**Metabolites identified in pooled tissues of Chinese tallow tree (Triadica sebifera)**

Several tissues of Chinese tallow tree, a woody member of the spurge family (Euphorbiaceae), were pooled and analysed by liquid chromatography with tandem mass spectrometry. Compounds were named by matching their fragment spectra to reference libraries, so the list covers only the metabolites that could be confidently matched, not the full chemical makeup of the plant.

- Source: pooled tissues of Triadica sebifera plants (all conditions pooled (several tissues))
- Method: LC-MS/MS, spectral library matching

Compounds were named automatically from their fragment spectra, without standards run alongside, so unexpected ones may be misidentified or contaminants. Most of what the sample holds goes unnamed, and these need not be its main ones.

- 5'-Methylthioadenosine
- Chebulic acid
- Choline
- Ellagic acid
- Gallic acid
- Loliolide
- Methyl gallate
- N6-Threonylcarbamoyladenosine
- Pyridoxine
- Riboflavin
- Syringaldehyde

Many of the identified compounds are galloyl phenolics from hydrolysable tannin metabolism: gallic acid, methyl gallate, ellagic acid and chebulic acid. Ellagitannins are characteristic of this tree and of many of its relatives in the spurge family. Alongside these are common primary metabolites and vitamins, such as choline, riboflavin and pyridoxine, and the carotenoid breakdown product loliolide.